capV cGAMP-activated phospholipase in Vibrio cholerae [Q9KVG8]

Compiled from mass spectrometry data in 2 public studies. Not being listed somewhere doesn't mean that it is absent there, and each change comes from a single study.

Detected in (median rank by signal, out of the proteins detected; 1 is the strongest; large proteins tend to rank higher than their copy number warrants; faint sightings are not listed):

  cultured cells: no. 430 of 2200 (1 study)

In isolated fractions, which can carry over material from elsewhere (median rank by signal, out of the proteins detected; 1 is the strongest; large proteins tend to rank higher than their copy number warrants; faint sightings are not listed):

  cultured cells, membranes: no. 200 of 1700 (1 study)

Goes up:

  rpoN knockout vs wild type, in Vibrio cholerae cells: 1.4x (n=4)
  luxO knockout vs wild type, in Vibrio cholerae cells: 1.4x (n=4)

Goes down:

  luxO and hapR double knockout vs luxO knockout, in Vibrio cholerae cells: 1.4x (n=4)